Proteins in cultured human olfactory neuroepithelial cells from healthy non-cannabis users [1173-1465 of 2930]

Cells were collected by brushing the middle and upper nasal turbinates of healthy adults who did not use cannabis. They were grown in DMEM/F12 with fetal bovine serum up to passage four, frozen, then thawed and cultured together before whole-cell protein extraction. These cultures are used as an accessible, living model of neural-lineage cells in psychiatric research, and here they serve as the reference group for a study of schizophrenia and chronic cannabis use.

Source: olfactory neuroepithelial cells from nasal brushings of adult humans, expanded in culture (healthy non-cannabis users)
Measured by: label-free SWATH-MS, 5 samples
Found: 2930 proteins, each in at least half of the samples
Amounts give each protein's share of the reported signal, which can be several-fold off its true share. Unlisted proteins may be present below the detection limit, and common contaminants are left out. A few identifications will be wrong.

1173. HNRNPH2, Heterogeneous nuclear ribonucleoprotein H2	0.017%
1174. PAFAH1B3, Platelet-activating factor acetylhydrolase IB subunit alpha1	0.017%
1175. EEA1, Early endosome antigen 1	0.017%
1176. GCN1, Stalled ribosome sensor GCN1	0.017%
1177. ANKRD28, Serine/threonine-protein phosphatase 6 regulatory ankyrin repeat subunit A	0.017%
1178. ACOT13, Acyl-coenzyme A thioesterase 13	0.017%
1179. EDIL3, EGF-like repeat and discoidin I-like domain-containing protein 3	0.017%
1180. HMGB3, High mobility group protein B3	0.017%
1181. UBE2V2, Ubiquitin-conjugating enzyme E2 variant 2	0.017%
1182. G3BP2, Ras GTPase-activating protein-binding protein 2	0.017%
1183. ARHGDIB, Rho GDP-dissociation inhibitor 2	0.017%
1184. GNPNAT1, Glucosamine 6-phosphate N-acetyltransferase	0.017%
1185. EIF5, Eukaryotic translation initiation factor 5	0.017%
1186. WDR43, WD repeat-containing protein 43	0.017%
1187. RAB3GAP2, Rab3 GTPase-activating protein non-catalytic subunit	0.017%
1188. GSPT1, Eukaryotic peptide chain release factor GTP-binding subunit ERF3A	0.017%
1189. PTGES2, Prostaglandin E synthase 2	0.017%
1190. CYP51A1, Lanosterol 14-alpha demethylase	0.017%
1191. ADRM1, Proteasomal ubiquitin receptor ADRM1	0.017%
1192. PLPBP, Pyridoxal phosphate homeostasis protein	0.017%
1193. TIPRL, TIP41-like protein	0.017%
1194. PPP2R2A, Serine/threonine-protein phosphatase 2A 55 kDa regulatory subunit B alpha isoform	0.017%
1195. ATP6V0A1, V-type proton ATPase 116 kDa subunit a 1	0.017%
1196. MYO18A, Unconventional myosin-XVIIIa	0.017%
1197. NEK7, Serine/threonine-protein kinase Nek7	0.017%
1198. GSDME, Gasdermin-E	0.017%
1199. DDR2, Discoidin domain-containing receptor 2	0.017%
1200. SRSF9, Serine/arginine-rich splicing factor 9	0.017%
1201. PCNP, PEST proteolytic signal-containing nuclear protein	0.017%
1202. SUGT1, Protein SGT1 homolog	0.017%
1203. TOLLIP, Toll-interacting protein	0.017%
1204. RFC2, Replication factor C subunit 2	0.017%
1205. EFHD2, EF-hand domain-containing protein D2	0.017%
1206. TOMM70, Mitochondrial import receptor subunit TOM70	0.017%
1207. CKAP5, Cytoskeleton-associated protein 5	0.017%
1208. RPS4Y1, Small ribosomal subunit protein eS4, Y isoform 1	0.017%
1209. OXSR1, Serine/threonine-protein kinase OSR1	0.017%
1210. UBR4, E3 ubiquitin-protein ligase UBR4	0.017%
1211. NFKB1, Nuclear factor NF-kappa-B p105 subunit	0.017%
1212. HMOX2, Heme oxygenase 2	0.017%
1213. MCM6, DNA replication licensing factor MCM6	0.017%
1214. NDUFS8, NADH dehydrogenase [ubiquinone] iron-sulfur protein 8, mitochondrial	0.017%
1215. COX6B1, Cytochrome c oxidase subunit 6B1	0.017%
1216. EXOC4, Exocyst complex component 4	0.017%
1217. SWAP70, Switch-associated protein 70	0.017%
1218. LAMTOR2, Ragulator complex protein LAMTOR2	0.016%
1219. CHCHD3, MICOS complex subunit	0.016%
1220. SLC44A2, Choline transporter-like protein 2	0.016%
1221. RAB11B, Ras-related protein Rab-11B	0.016%
1222. PPM1F, Protein phosphatase 1F	0.016%
1223. RAB21, Ras-related protein Rab-21	0.016%
1224. TRIM25, E3 ubiquitin/ISG15 ligase TRIM25	0.016%
1225. EIF2A, Eukaryotic translation initiation factor 2A	0.016%
1226. PSMB7, Proteasome subunit beta type-7	0.016%
1227. TPM2, Beta tropomyosin isoform	0.016%
1228. GRIPAP1, GRIP1-associated protein 1	0.016%
1229. PBXIP1, Pre-B-cell leukemia transcription factor-interacting protein 1	0.016%
1230. SCCPDH, Saccharopine dehydrogenase-like oxidoreductase	0.016%
1231. ECI1, Enoyl-CoA delta isomerase 1, mitochondrial	0.016%
1232. FEN1, Flap endonuclease 1	0.016%
1233. CSNK2A1, Casein kinase II subunit alpha	0.016%
1234. NUDT5, ADP-sugar pyrophosphatase	0.016%
1235. STAT3, Signal transducer and activator of transcription 3	0.016%
1236. TPBG, Trophoblast glycoprotein	0.016%
1237. CSDE1, Cold shock domain-containing protein E1	0.016%
1238. EIF3G, Eukaryotic translation initiation factor 3 subunit G	0.016%
1239. MYO1E, Unconventional myosin-Ie	0.016%
1240. STAM, Signal transducing adapter molecule 1	0.016%
1241. DNAJC11, DnaJ homolog subfamily C member 11	0.016%
1242. DHRS7, Dehydrogenase/reductase SDR family member 7	0.016%
1243. ACY1, Aminoacylase-1	0.016%
1244. NOP58, Nucleolar protein 58	0.016%
1245. TAX1BP3, Tax1-binding protein 3	0.016%
1246. TBL2, Transducin beta-like protein 2	0.016%
1247. DNM2, Dynamin-2	0.016%
1248. DDX42, ATP-dependent RNA helicase DDX42	0.016%
1249. DUSP3, Dual specificity protein phosphatase 3	0.016%
1250. UNC45A, Protein unc-45 homolog A	0.016%
1251. TJP1, Tight junction protein 1 (Zona occludens 1), isoform CRA_a	0.016%
1252. ARL8B, ADP-ribosylation factor-like protein 8B	0.016%
1253. CCN1, CCN family member 1	0.016%
1254. SUN2, SUN domain-containing protein 2	0.016%
1255. CAVIN2, Caveolae-associated protein 2	0.016%
1256. BGN, Biglycan	0.016%
1257. AGPS, Alkyldihydroxyacetonephosphate synthase, peroxisomal	0.016%
1258. NIPSNAP1, Protein NipSnap homolog 1	0.016%
1259. NIT2, Omega-amidase NIT2	0.016%
1260. PML, Protein PML	0.016%
1261. EMC2, ER membrane protein complex subunit 2	0.016%
1262. UTRN, Utrophin	0.016%
1263. RMDN1, Regulator of microtubule dynamics protein 1	0.016%
1264. CPSF6, Cleavage and polyadenylation-specificity factor subunit 6	0.016%
1265. FSTL1, Follistatin-related protein 1	0.016%
1266. SNRPB, Small nuclear ribonucleoprotein-associated proteins B and B'	0.016%
1267. CCDC47, PAT complex subunit CCDC47	0.016%
1268. CNP, 2',3'-cyclic-nucleotide 3'-phosphodiesterase	0.016%
1269. PRPF40A, Pre-mRNA-processing factor 40 homolog A	0.016%
1270. PAWR, PRKC apoptosis WT1 regulator protein	0.016%
1271. ABHD14B, Putative protein-lysine deacylase ABHD14B	0.016%
1272. DCTN4, Dynactin subunit 4	0.016%
1273. ATAD3A, ATPase family AAA domain-containing protein 3A	0.016%
1274. LNPEP, Leucyl-cystinyl aminopeptidase	0.016%
1275. NXN, Nucleoredoxin	0.016%
1276. GNL3, Guanine nucleotide-binding protein-like 3	0.016%
1277. DCTN3, Dynactin subunit 3	0.016%
1278. GRB2, Growth factor receptor-bound protein 2	0.016%
1279. BAG3, BAG family molecular chaperone regulator 3	0.016%
1280. TMEM165, Putative divalent cation/proton antiporter TMEM165	0.015%
1281. ELOC, Elongin-C	0.015%
1282. COPS3, COP9 signalosome complex subunit 3	0.015%
1283. H1-10, Histone H1.10	0.015%
1284. CMPK1, UMP-CMP kinase	0.015%
1285. GNG12, Guanine nucleotide-binding protein G(I)/G(S)/G(O) subunit gamma-12	0.015%
1286. DRG1, Developmentally-regulated GTP-binding protein 1	0.015%
1287. ATP2B1, Plasma membrane calcium-transporting ATPase 1	0.015%
1288. SGTA, Small glutamine-rich tetratricopeptide repeat-containing protein alpha	0.015%
1289. TIMM13, Mitochondrial import inner membrane translocase subunit Tim13	0.015%
1290. MAN2B1, Lysosomal alpha-mannosidase	0.015%
1291. OSBP, Oxysterol-binding protein 1	0.015%
1292. PEF1, Peflin	0.015%
1293. ADD3, Gamma-adducin	0.015%
1294. HSDL2, Hydroxysteroid dehydrogenase-like protein 2	0.015%
1295. PDXDC1, Pyridoxal-dependent decarboxylase domain-containing protein 1	0.015%
1296. ABCB6, ATP-binding cassette sub-family B member 6	0.015%
1297. EIF4A2, Eukaryotic initiation factor 4A-II	0.015%
1298. PPA2, Inorganic pyrophosphatase 2, mitochondrial	0.015%
1299. COPS7A, COP9 signalosome complex subunit 7a	0.015%
1300. MTHFD2, Bifunctional methylenetetrahydrofolate dehydrogenase/cyclohydrolase, mitochondrial	0.015%
1301. CLINT1, Clathrin interactor 1	0.015%
1302. SDHB, Succinate dehydrogenase [ubiquinone] iron-sulfur subunit, mitochondrial	0.015%
1303. CSK, Tyrosine-protein kinase CSK	0.015%
1304. CBX3, Chromobox protein homolog 3	0.015%
1305. TIGAR, Fructose-2,6-bisphosphatase TIGAR	0.015%
1306. TIMM44, Mitochondrial import inner membrane translocase subunit TIM44	0.015%
1307. CKB, Creatine kinase B-type	0.015%
1308. GIPC1, PDZ domain-containing protein GIPC1	0.015%
1309. SEC24C, Protein transport protein Sec24C	0.015%
1310. PRPS1, Ribose-phosphate pyrophosphokinase 1	0.015%
1311. ACTN1, Alpha-actinin-1	0.015%
1312. NUDT21, Cleavage and polyadenylation specificity factor subunit 5	0.015%
1313. ARF5, ADP-ribosylation factor 5	0.015%
1314. NTPCR, Cancer-related nucleoside-triphosphatase	0.015%
1315. STT3B, Dolichyl-diphosphooligosaccharide--protein glycosyltransferase subunit STT3B	0.015%
1316. SLC16A3, Monocarboxylate transporter 4	0.015%
1317. ALDH16A1, Aldehyde dehydrogenase family 16 member A1	0.015%
1318. MX1, Interferon-induced GTP-binding protein Mx1	0.015%
1319. CHORDC1, Cysteine and histidine-rich domain-containing protein 1	0.015%
1320. TOMM40, Mitochondrial import receptor subunit TOM40 homolog	0.015%
1321. SPCS1, Signal peptidase complex subunit 1	0.015%
1322. STXBP3, Syntaxin-binding protein 3	0.015%
1323. PMPCA, Mitochondrial-processing peptidase subunit alpha	0.015%
1324. KRT7, Keratin, type II cytoskeletal 7	0.015%
1325. CNPY2, Protein canopy homolog 2	0.015%
1326. KPNA4, Importin subunit alpha-3	0.015%
1327. WDR18, WD repeat-containing protein 18	0.015%
1328. E9PSI1, Transmembrane 9 superfamily member	0.015%
1329. KPNA6, Importin subunit alpha-7	0.015%
1330. CDC5L, Cell division cycle 5-like protein	0.015%
1331. ARMCX3, Armadillo repeat-containing X-linked protein 3	0.015%
1332. MRTO4, mRNA turnover protein 4 homolog	0.015%
1333. ITGB5, Integrin beta-5	0.015%
1334. BAZ1A, Bromodomain adjacent to zinc finger domain protein 1A	0.015%
1335. GNPDA2, Glucosamine-6-phosphate deaminase 2	0.014%
1336. NIPSNAP3A, Protein NipSnap homolog 3A	0.014%
1337. SNRNP200, U5 small nuclear ribonucleoprotein 200 kDa helicase	0.014%
1338. MYADM, Myeloid-associated differentiation marker	0.014%
1339. PON2, Paraoxonase 2, isoform CRA_a	0.014%
1340. SEPHS1, Selenide, water dikinase 1	0.014%
1341. GNPDA1, Glucosamine-6-phosphate deaminase 1	0.014%
1342. PTPN23, Tyrosine-protein phosphatase non-receptor type 23	0.014%
1343. UFD1, Ubiquitin recognition factor in ER-associated degradation protein 1	0.014%
1344. OSTF1, Osteoclast-stimulating factor 1	0.014%
1345. OXA1L, Mitochondrial inner membrane protein OXA1L	0.014%
1346. SF3B4, Splicing factor 3B subunit 4	0.014%
1347. PMVK, Phosphomevalonate kinase	0.014%
1348. UAP1L1, UDP-N-acetylhexosamine pyrophosphorylase-like protein 1	0.014%
1349. LMF2, Lipase maturation factor 2	0.014%
1350. PSME3, Proteasome activator complex subunit 3	0.014%
1351. RRAS2, Ras-related protein R-Ras2	0.014%
1352. DPM1, Dolichol-phosphate mannosyltransferase subunit 1	0.014%
1353. U2AF1, Splicing factor U2AF 35 kDa subunit	0.014%
1354. SF3A2, Splicing factor 3A subunit 2	0.014%
1355. ARFGAP1, ADP-ribosylation factor GTPase-activating protein 1	0.014%
1356. PTK2, Focal adhesion kinase 1	0.014%
1357. ECPAS, Proteasome adapter and scaffold protein ECM29	0.014%
1358. GORASP2, Golgi reassembly-stacking protein 2	0.014%
1359. SPECC1L, Cytospin-A	0.014%
1360. SAFB, Scaffold attachment factor B1	0.014%
1361. EIF2AK4, eIF-2-alpha kinase GCN2	0.014%
1362. TMED9, Transmembrane emp24 domain-containing protein 9	0.014%
1363. OGA, Protein O-GlcNAcase	0.014%
1364. PRCP, Lysosomal Pro-X carboxypeptidase	0.014%
1365. SMU1, WD40 repeat-containing protein SMU1	0.014%
1366. ATP6V1G1, V-type proton ATPase subunit G 1	0.014%
1367. RBBP7, Histone-binding protein RBBP7	0.014%
1368. CPOX, Oxygen-dependent coproporphyrinogen-III oxidase, mitochondrial	0.014%
1369. LUC7L2, Putative RNA-binding protein Luc7-like 2	0.014%
1370. STXBP2, Syntaxin-binding protein 2	0.014%
1371. IDI1, Isopentenyl-diphosphate Delta-isomerase 1	0.014%
1372. FAM120A, Constitutive coactivator of PPAR-gamma-like protein 1	0.014%
1373. CLPTM1, Putative lipid scramblase CLPTM1	0.014%
1374. CELF1, CUG triplet repeat, RNA binding protein 1, isoform CRA_c	0.014%
1375. RAB5B, Ras-related protein Rab-5B	0.014%
1376. TSPO, Putative peripheral benzodiazepine receptor-related protein	0.014%
1377. H6PD, GDH/6PGL endoplasmic bifunctional protein	0.013%
1378. EMC1, ER membrane protein complex subunit 1	0.013%
1379. TYMP, Thymidine phosphorylase	0.013%
1380. ITGA2, Integrin alpha-2	0.013%
1381. SAMM50, Sorting and assembly machinery component 50 homolog	0.013%
1382. CD14, Monocyte differentiation antigen CD14	0.013%
1383. TRIP6, Thyroid receptor-interacting protein 6	0.013%
1384. DNAJC10, DnaJ homolog subfamily C member 10	0.013%
1385. RBM12, RNA-binding protein 12	0.013%
1386. FNDC3B, Fibronectin type III domain-containing protein 3B	0.013%
1387. DNAJC13, DnaJ homolog subfamily C member 13	0.013%
1388. APOL2, Apolipoprotein L2	0.013%
1389. NPLOC4, Nuclear protein localization protein 4 homolog	0.013%
1390. SERPINB1, Leukocyte elastase inhibitor	0.013%
1391. NAXE, NAD(P)H-hydrate epimerase	0.013%
1392. CUL3, Cullin-3	0.013%
1393. TMX3, Protein disulfide-isomerase TMX3	0.013%
1394. COX6C, Cytochrome c oxidase subunit 6C	0.013%
1395. ARFGAP3, ADP-ribosylation factor GTPase-activating protein 3	0.013%
1396. FBLN2, Fibulin-2	0.013%
1397. LARP1, La-related protein 1	0.013%
1398. APPL2, DCC-interacting protein 13-beta	0.013%
1399. SEH1L, Nucleoporin SEH1	0.013%
1400. NF1, Neurofibromin	0.013%
1401. SEC23B, Protein transport protein Sec23B	0.013%
1402. POSTN, Periostin	0.013%
1403. ISOC2, Isochorismatase domain-containing protein 2	0.013%
1404. HEBP2, Heme-binding protein 2	0.013%
1405. HOOK3, Protein Hook homolog 3	0.013%
1406. TECR, Very-long-chain enoyl-CoA reductase	0.013%
1407. HUWE1, E3 ubiquitin-protein ligase HUWE1	0.013%
1408. ACAA2, 3-ketoacyl-CoA thiolase, mitochondrial	0.013%
1409. COPS8, COP9 signalosome complex subunit 8	0.013%
1410. NUCKS1, Nuclear ubiquitous casein and cyclin-dependent kinase substrate 1	0.013%
1411. IMPA1, Inositol monophosphatase 1	0.013%
1412. PRPF31, U4/U6 small nuclear ribonucleoprotein Prp31	0.013%
1413. CRABP2, Cellular retinoic acid-binding protein 2	0.013%
1414. HSPG2, Basement membrane-specific heparan sulfate proteoglycan core protein	0.013%
1415. C11orf68, UPF0696 protein C11orf68	0.013%
1416. CCDC124, Coiled-coil domain-containing protein 124	0.013%
1417. ARPC1A, Actin-related protein 2/3 complex subunit 1A	0.013%
1418. NID2, Nidogen-2	0.013%
1419. MEMO1, Protein MEMO1	0.013%
1420. RARS1, Arginine--tRNA ligase, cytoplasmic	0.013%
1421. SPATA20, Spermatogenesis-associated protein 20	0.013%
1422. JPT2, Jupiter microtubule-associated homolog 2	0.013%
1423. DSP, Desmoplakin	0.013%
1424. OSTC, Oligosaccharyltransferase complex subunit OSTC	0.013%
1425. HNRNPC, Heterogeneous nuclear ribonucleoproteins C1/C2	0.013%
1426. EIF4E, Eukaryotic translation initiation factor 4E	0.013%
1427. CDK5RAP3, CDK5 regulatory subunit-associated protein 3	0.013%
1428. RPA2, Replication protein A 32 kDa subunit	0.013%
1429. SRRT, Serrate RNA effector molecule homolog	0.013%
1430. ITPA, Inosine triphosphate pyrophosphatase	0.013%
1431. SNX9, Sorting nexin-9	0.013%
1432. DICER1, Endoribonuclease Dicer	0.013%
1433. PSPC1, Paraspeckle component 1	0.013%
1434. RBM25, RNA-binding protein 25	0.013%
1435. MGLL, Monoglyceride lipase	0.013%
1436. CD59, CD59 glycoprotein	0.013%
1437. H2AC6, Histone H2A type 1-C	0.013%
1438. SYAP1, Synapse-associated protein 1	0.013%
1439. GYS1, Glycogen [starch] synthase, muscle	0.013%
1440. GALNT5, Polypeptide N-acetylgalactosaminyltransferase 5	0.013%
1441. UBXN1, UBX domain-containing protein 1	0.013%
1442. NUP88, Nuclear pore complex protein Nup88	0.013%
1443. PPP2R5D, Serine/threonine-protein phosphatase 2A 56 kDa regulatory subunit	0.012%
1444. GBP1, Guanylate-binding protein 1	0.012%
1445. GSR, Glutathione reductase, mitochondrial	0.012%
1446. TPR, Nucleoprotein TPR	0.012%
1447. ME2, NAD-dependent malic enzyme, mitochondrial	0.012%
1448. EXOC2, Exocyst complex component 2	0.012%
1449. MLEC, Malectin	0.012%
1450. TPP1, Tripeptidyl-peptidase 1	0.012%
1451. TPP2, Tripeptidyl-peptidase 2	0.012%
1452. TXNDC12, Thioredoxin domain-containing protein 12	0.012%
1453. ZNF207, BUB3-interacting and GLEBS motif-containing protein ZNF207	0.012%
1454. ARHGAP18, Rho GTPase-activating protein 18	0.012%
1455. SH3GLB1, Endophilin-B1	0.012%
1456. TCIRG1, V-type proton ATPase 116 kDa subunit a 3	0.012%
1457. SLIRP, SRA stem-loop-interacting RNA-binding protein, mitochondrial	0.012%
1458. NOP56, Nucleolar protein 56	0.012%
1459. STK24, Serine/threonine-protein kinase 24	0.012%
1460. IVD, Isovaleryl-CoA dehydrogenase, mitochondrial	0.012%
1461. DDX18, ATP-dependent RNA helicase DDX18	0.012%
1462. TRA2A, Transformer-2 protein homolog alpha	0.012%
1463. SRSF6, Serine/arginine-rich splicing factor 6	0.012%
1464. CTSA, Carboxypeptidase	0.012%
1465. SCD, Stearoyl-CoA desaturase	0.012%